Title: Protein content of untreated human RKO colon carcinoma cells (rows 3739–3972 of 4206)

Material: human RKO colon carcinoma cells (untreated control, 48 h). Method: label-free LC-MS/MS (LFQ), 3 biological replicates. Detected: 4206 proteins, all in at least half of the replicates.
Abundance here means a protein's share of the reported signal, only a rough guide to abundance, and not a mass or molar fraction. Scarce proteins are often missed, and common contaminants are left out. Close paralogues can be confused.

TDP1: 7.3 ppm, detected in 2 of 3; TLE3: 7.3 ppm; ZC2HC1A: 7.3 ppm; NDC1: 7.3 ppm; GPC4: 7.3 ppm; CD276: 7.3 ppm; PKN3: 7.3 ppm, detected in 2 of 3; MIOS: 7.2 ppm; NEK7: 7.2 ppm; HS1BP3: 7.2 ppm, detected in 2 of 3; RUNX1: 7.2 ppm; DNLZ: 7.2 ppm, detected in 2 of 3; MVP: 7.2 ppm; SPG21: 7.2 ppm; KCTD5: 7.2 ppm; TSEN54: 7.2 ppm; ATP1A3: 7.2 ppm, detected in 2 of 3.
PRPF38B: 7.2 ppm; MORF4L2: 7.1 ppm; FASTKD5: 7.1 ppm; HAUS5: 7.1 ppm, detected in 2 of 3; PDCL: 7.1 ppm; AGTRAP: 7.1 ppm; SMAD1: 7.1 ppm; TRIM14: 7.1 ppm, detected in 2 of 3; ZMYM3: 7 ppm; COG3: 7 ppm, detected in 2 of 3; UBE2L6: 7 ppm; FYTTD1: 7 ppm; PDRG1: 7 ppm, detected in 2 of 3; CNOT4: 7 ppm; HAUS4: 7 ppm; NRF1: 7 ppm; CHEK1: 7 ppm.
GOLM2: 7 ppm, detected in 2 of 3; PFKFB2: 7 ppm; MRPS33: 7 ppm; MED31: 6.9 ppm; ENDOG: 6.9 ppm; DHX57: 6.9 ppm; TASOR: 6.9 ppm, detected in 2 of 3; MIA2: 6.8 ppm; MED14: 6.8 ppm; THOC7: 6.8 ppm, detected in 2 of 3; TMEM9: 6.8 ppm; RELL1: 6.8 ppm; RPP14: 6.8 ppm; YIPF3: 6.8 ppm, detected in 2 of 3; SETD1A: 6.8 ppm; MED22: 6.8 ppm, detected in 2 of 3; GUSB: 6.8 ppm.
SDE2: 6.8 ppm, detected in 2 of 3; KIN: 6.7 ppm; SAMD4B: 6.7 ppm, detected in 2 of 3; TMEM209: 6.7 ppm; WDR7: 6.7 ppm, detected in 2 of 3; TOPBP1: 6.7 ppm, detected in 2 of 3; ORC3: 6.7 ppm; GALK2: 6.7 ppm; C1orf52: 6.6 ppm; ZNF384: 6.6 ppm; ATG101: 6.6 ppm; CDC45: 6.6 ppm; SCARB1: 6.6 ppm, detected in 2 of 3; SLBP: 6.6 ppm; PIKFYVE: 6.6 ppm; ANKZF1: 6.6 ppm; EGFR: 6.6 ppm, detected in 2 of 3.
RFK: 6.6 ppm, detected in 2 of 3; COMMD5: 6.6 ppm; CHID1: 6.6 ppm; ZWINT: 6.6 ppm; STX6: 6.6 ppm, detected in 2 of 3; PARD6B: 6.6 ppm; CWC25: 6.5 ppm; HTT: 6.5 ppm; NEDD1: 6.5 ppm; MCM3AP: 6.5 ppm, detected in 2 of 3; ELP2: 6.5 ppm, detected in 2 of 3; MAP4K5: 6.5 ppm; SOWAHC: 6.5 ppm; NIT1: 6.5 ppm; CDCA5: 6.5 ppm; DMAP1: 6.5 ppm, detected in 2 of 3; MRPL34: 6.5 ppm.
PRKACB: 6.4 ppm, detected in 2 of 3; HECTD3: 6.4 ppm; PSMG4: 6.4 ppm; PEX5: 6.4 ppm; DHRS7B: 6.4 ppm; TCAF1: 6.4 ppm, detected in 2 of 3; COPRS: 6.4 ppm; TUT1: 6.4 ppm, detected in 2 of 3; ANKRD52: 6.3 ppm, detected in 2 of 3; DNAJB6: 6.3 ppm, detected in 2 of 3; WDR70: 6.3 ppm, detected in 2 of 3; GEMIN7: 6.3 ppm, detected in 2 of 3; SNX8: 6.3 ppm, detected in 2 of 3; PNKD: 6.3 ppm; ERO1B: 6.3 ppm, detected in 2 of 3; ITCH: 6.3 ppm; MTMR14: 6.3 ppm.
EFNB1: 6.3 ppm; MICU1: 6.2 ppm; TRIM24: 6.2 ppm; INTS12: 6.2 ppm; NECTIN2: 6.2 ppm; SNAPIN: 6.2 ppm; EML3: 6.2 ppm; ARF6: 6.1 ppm, detected in 2 of 3; UTP25: 6.1 ppm; SEPTIN5: 6.1 ppm; KNOP1: 6.1 ppm, detected in 2 of 3; SMARCA2: 6.1 ppm; MCRIP1: 6 ppm; TMEM201: 6 ppm, detected in 2 of 3; ITGA2: 6 ppm; DNAJC10: 6 ppm; AFF4: 6 ppm, detected in 2 of 3.
CASC3: 6 ppm; USP3: 6 ppm, detected in 2 of 3; MRPL22: 5.9 ppm; CYB5A: 5.9 ppm; HEATR6: 5.9 ppm; DDA1: 5.9 ppm; SYF2: 5.9 ppm, detected in 2 of 3; ABHD12: 5.9 ppm, detected in 2 of 3; MED8: 5.9 ppm; DMAC2: 5.9 ppm; KIF3B: 5.8 ppm; DNAJC21: 5.8 ppm, detected in 2 of 3; AGPAT5: 5.8 ppm; SERPINB8: 5.8 ppm; CEPT1: 5.8 ppm, detected in 2 of 3; CDCP1: 5.8 ppm; H7C0S8 (Argininosuccinate lyase): 5.8 ppm.
RDH10: 5.8 ppm; RAP2B: 5.8 ppm; MTFR1L: 5.8 ppm; NDUFAF7: 5.8 ppm; C17orf75: 5.8 ppm, detected in 2 of 3; GSTZ1: 5.8 ppm, detected in 2 of 3; RABGEF1: 5.8 ppm, detected in 2 of 3; USP34: 5.7 ppm, detected in 2 of 3; INIP: 5.7 ppm, detected in 2 of 3; RB1: 5.7 ppm, detected in 2 of 3; WASHC4: 5.7 ppm; DHX33: 5.7 ppm; ABI2: 5.7 ppm; HIKESHI: 5.7 ppm; HIF1AN: 5.7 ppm, detected in 2 of 3; EMC4: 5.7 ppm; LNPK: 5.7 ppm.
CALCOCO2: 5.7 ppm; SAMD1: 5.7 ppm; GNPDA2: 5.7 ppm, detected in 2 of 3; COG4: 5.7 ppm; DOCK5: 5.7 ppm; RBM4B: 5.7 ppm; EXOC6B: 5.7 ppm, detected in 2 of 3; PLIN2: 5.7 ppm, detected in 2 of 3; BLOC1S6: 5.6 ppm, detected in 2 of 3; SNF8: 5.6 ppm; FBXO3: 5.6 ppm, detected in 2 of 3; STX10: 5.6 ppm; ZNHIT6: 5.6 ppm; RNF169: 5.5 ppm, detected in 2 of 3; UQCC4: 5.5 ppm; COMMD10: 5.5 ppm; PPIP5K2: 5.5 ppm, detected in 2 of 3.
PLEKHA5: 5.5 ppm, detected in 2 of 3; NEU1: 5.5 ppm, detected in 2 of 3; HDHD2: 5.5 ppm, detected in 2 of 3; INTS13: 5.4 ppm, detected in 2 of 3; PRKAG1: 5.4 ppm; ARNT: 5.4 ppm; USE1: 5.4 ppm, detected in 2 of 3; AFTPH: 5.4 ppm, detected in 2 of 3; RIPK1: 5.4 ppm; GDAP1: 5.4 ppm, detected in 2 of 3; MAP3K7: 5.4 ppm, detected in 2 of 3; TMEM126A: 5.4 ppm, detected in 2 of 3; UBE2E1: 5.4 ppm, detected in 2 of 3; QSER1: 5.3 ppm, detected in 2 of 3; PRKRIP1: 5.3 ppm; UCK1: 5.3 ppm; IAH1: 5.3 ppm.
ZNF593: 5.3 ppm, detected in 2 of 3; NAB2: 5.3 ppm, detected in 2 of 3; CDC16: 5.3 ppm; ZNF346: 5.3 ppm, detected in 2 of 3; PPIL2: 5.3 ppm; EED: 5.3 ppm; RABIF: 5.3 ppm; TRIP4: 5.3 ppm, detected in 2 of 3; FZD6: 5.2 ppm; GLRX2: 5.2 ppm, detected in 2 of 3; PCF11: 5.2 ppm; IER5L: 5.2 ppm, detected in 2 of 3; RHOBTB3: 5.2 ppm, detected in 2 of 3; NOTCH2: 5.2 ppm, detected in 2 of 3; TMEM11: 5.2 ppm; RAB22A: 5.2 ppm; OFD1: 5.2 ppm.
ALAS1: 5.2 ppm; AVL9: 5.1 ppm; STAG1: 5.1 ppm; MRPL20: 5.1 ppm, detected in 2 of 3; UFSP2: 5.1 ppm, detected in 2 of 3; RABAC1: 5.1 ppm; CD47: 5.1 ppm, detected in 2 of 3; JUNB: 5.1 ppm, detected in 2 of 3; ZFP36L2: 5 ppm, detected in 2 of 3; NCDN: 5 ppm; NUP42: 5 ppm, detected in 2 of 3; RNF14: 5 ppm, detected in 2 of 3; MECR: 5 ppm, detected in 2 of 3; RPF1: 5 ppm, detected in 2 of 3; WDR44: 5 ppm, detected in 2 of 3; CEP43: 5 ppm, detected in 2 of 3; MICALL1: 5 ppm, detected in 2 of 3.
DGCR8: 5 ppm, detected in 2 of 3; NEDD4: 5 ppm; ACTR5: 5 ppm, detected in 2 of 3; NAV3: 5 ppm, detected in 2 of 3; ARHGAP31: 5 ppm, detected in 2 of 3; UBIAD1: 4.9 ppm; RASA3: 4.9 ppm; RBMXL1: 4.9 ppm, detected in 2 of 3; RRN3: 4.9 ppm; ARFGEF3: 4.9 ppm; UNG: 4.9 ppm, detected in 2 of 3; ECD: 4.9 ppm, detected in 2 of 3; ALKBH4: 4.9 ppm.